Title: Macaca mulatta ADAMTSL3, ADAMTS like 3

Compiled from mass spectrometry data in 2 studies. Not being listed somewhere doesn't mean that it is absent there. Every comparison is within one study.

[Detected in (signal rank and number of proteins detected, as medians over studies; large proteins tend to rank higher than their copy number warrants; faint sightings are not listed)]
- aortic arch  #2200 of 4800 (1 study)
- carotid artery  #3000 of 4500 (1 study)

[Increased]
- elderly (23-27 years) vs juvenile (3 years), in aortic arch of female rhesus macaques: 5.4-fold (n=4)
- elderly (23-27 years) vs young adult (7-8 years), in aortic arch of female rhesus macaques: 3.1-fold (n=4)

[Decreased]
- gestation day 110 vs day 85, in albumin-depleted amniotic fluid from pregnant rhesus macaques: 2.1-fold (n=7)
- gestation day 135 vs day 85, in albumin-depleted amniotic fluid from pregnant rhesus macaques: 2.8-fold (n=7)